## Rattus norvegicus Pitpnb Phosphatidylinositol transfer protein beta isoform

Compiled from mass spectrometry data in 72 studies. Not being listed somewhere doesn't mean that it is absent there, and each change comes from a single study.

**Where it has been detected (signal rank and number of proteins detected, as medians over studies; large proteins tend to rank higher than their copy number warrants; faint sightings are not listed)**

INS-1 832/13 cells [#450 of 3200 (1 study)]
INS-1E cells [#650 of 6300 (2 studies, 630 to 670)]
primitive heart tube [#1100 of 7100 (1 study)]
heart primordium [#1100 of 7200 (1 study)]
astrocytes [#850 of 3700 (1 study)]
cultured neuronal cells [#1200 of 6300 (1 study)]
INS-1 cells [#1000 of 5000 (1 study)]
PC12 cells [#960 of 3600 (3 studies, 660 to 1500)]
kidney tubules [#1200 of 5900 (1 study)]
nucleus accumbens [#1400 of 5900 (2 studies, 530 to 2400)]
heart ventricle [#890 of 2100 (1 study)]
glomerulus [#1600 of 6200 (1 study)]
NR8383 cells [#1500 of 6000 (1 study)]
left atrium [#1500 of 5600 (1 study)]
right atrium [#1600 of 5700 (1 study)]
neurointermediate lobe of pituitary [#1800 of 7400 (2 studies, 1700 to 1900)]
cardiomyocytes [#1400 of 4000 (3 studies, 1000 to 1400)]
spinal cord [#1600 of 5500 (4 studies, 520 to 3100)]
cardiac fibroblasts [#1200 of 2800 (1 study)]
lateral septum [#1400 of 3800 (1 study)]
heart [#1500 of 4400 (7 studies, 1200 to 2400)]
frontal cortex [#1700 of 5800 (2 studies, 1400 to 2100)]
liver [#1300 of 3400 (11 studies, middle half 990 to 1400)]
left ventricle [#1700 of 5400 (1 study)]
spleen [#1200 of 2600 (1 study)]
right ventricle [#1800 of 5300 (1 study)]
RCS cells [#1500 of 3400 (1 study)]
kidney [#1600 of 4000 (6 studies, 1100 to 2500)]
lung [#1900 of 5100 (3 studies, 970 to 2200)]
thymus [#1800 of 3800 (1 study)]
R28 cells [#1900 of 4200 (1 study)]
urine [#1300 of 1900 (1 study)]
heart left ventricle [#1800 of 3400 (3 studies, 1300 to 2000)]
submandibular gland [#2100 of 4700 (1 study)]
brain [#1800 of 3300 (8 studies, middle half 1700 to 2300)]
bone marrow mesenchymal stromal cells [#2800 of 7300 (1 study)]
trigeminal ganglion [#2400 of 4800 (1 study)]
testis [#1800 of 2900 (1 study)]
hippocampus [#2700 of 5600 (5 studies, 2600 to 3000)]
prostate [#2400 of 3900 (1 study)]
cerebral cortex [#2600 of 3900 (1 study)]
atrial cardiomyocytes [#2800 of 4400 (1 study)]
cerebellum molecular layer [#3100 of 5100 (1 study)]
cortical neurons [#3000 of 4700 (1 study)]
medial amygdala [#3000 of 4500 (1 study)]

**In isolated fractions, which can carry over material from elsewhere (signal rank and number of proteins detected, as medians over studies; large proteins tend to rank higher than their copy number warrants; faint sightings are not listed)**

INS-1E cells, cytoplasm [#350 of 6800 (1 study)]
L6 myoblasts, membranes [#850 of 6200 (1 study)]
cultured neuronal cells, culture medium [#720 of 2900 (1 study)]

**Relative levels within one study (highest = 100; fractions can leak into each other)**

liver 100, lung 73, kidney 68, spleen 46, down to testis 22
lung 100, kidney 89, skeletal muscle 37, testis 30
fractions of INS-1E cells: cytoplasm 100, whole 40, membranes 2, nucleus 1

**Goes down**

3 days of differentiation vs undifferentiated myoblasts, in membrane-enriched fraction of rat L6 myoblast cell line differentiated into myotubes: 1.5x (n=3)
7-day myotubes vs undifferentiated myoblasts, in membrane-enriched fraction of rat L6 myoblast cell line differentiated into myotubes: 1.9x (n=3)

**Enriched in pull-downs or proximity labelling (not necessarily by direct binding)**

UV crosslinking vs no UV, after pacSph labelling, in streptavidin pull-downs of pacSph-labelled sphingolipid-protein complexes from Sgpl1-knockout rat Ins1E cells: 3.7x (n=4, technical repeats)

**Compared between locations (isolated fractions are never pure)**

cytoplasm vs total lysate, in Rattus norvegicus INS-1E cells: 2x higher (n=3)
membrane fraction vs total lysate, in Rattus norvegicus INS-1E cells: 26x lower (n=3)
nucleus vs total lysate, in Rattus norvegicus INS-1E cells: 28x lower (n=3)
liver vs brain, in Rattus norvegicus: 2.2x higher (n=8, technical repeats)
leg muscle vs kidney, in Rattus norvegicus: 2.2x lower (n=4)
testis vs liver, both fresh frozen, in Rattus norvegicus: 4.7x lower (n=4)
testis vs kidney, in Rattus norvegicus: 2.9x lower (n=4)